accA, Acetyl-coenzyme A carboxylase carboxyl transferase subunit alpha, Bordetella pertussis

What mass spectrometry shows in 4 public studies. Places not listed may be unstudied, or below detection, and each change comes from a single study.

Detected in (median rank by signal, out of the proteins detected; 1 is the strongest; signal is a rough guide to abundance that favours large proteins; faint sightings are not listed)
cultured cells  rank 340 of 1500 (4 studies, 270 to 390)

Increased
hfq deletion vs wild type, both in iron-depleted medium, in Bordetella pertussis Tohama I cultured in Steiner-Scholte medium: 1.9-fold (n=4)
iron-depleted vs iron-replete medium, hfq mutant, in Bordetella pertussis Tohama I cultured in Steiner-Scholte medium: 1.9-fold (n=4)